# chn-1 C-term of Hsp70-iNteracting protein (CHIP family), Caenorhabditis elegans

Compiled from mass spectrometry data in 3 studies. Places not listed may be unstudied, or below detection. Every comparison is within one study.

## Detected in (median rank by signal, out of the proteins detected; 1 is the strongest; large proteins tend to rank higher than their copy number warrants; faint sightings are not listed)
• young adult [#3500 of 5400 (1 study)]

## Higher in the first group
• ufd-3 mutant vs wild type — whole Caenorhabditis elegans worms — 1.6-fold (n=3)

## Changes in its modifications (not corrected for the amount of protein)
• K33 ubiquitination (diGly remnant on lysine) (G5ECY6): rpn-6 RNAi vs empty-vector RNAi — whole day-5 adult Caenorhabditis elegans worms — 2.2-fold higher (n=3)